**sorting nexin 7 (SNX7), Equus caballus [ENSECAP00000006677]**

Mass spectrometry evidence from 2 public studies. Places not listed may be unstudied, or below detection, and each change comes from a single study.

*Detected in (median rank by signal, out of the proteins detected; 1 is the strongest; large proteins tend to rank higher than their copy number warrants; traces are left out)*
* right atrium — #2200 of 4800 (1 study)
* superficial digital flexor tendon — #2300 of 4600 (1 study)
* common digital extensor tendon — #2200 of 3800 (1 study)
* left atrium — #2400 of 4500 (1 study)
* deep digital flexor tendon — #2400 of 3900 (1 study)
* right ventricle — #2900 of 4600 (1 study)
* left ventricle — #3100 of 4500 (1 study)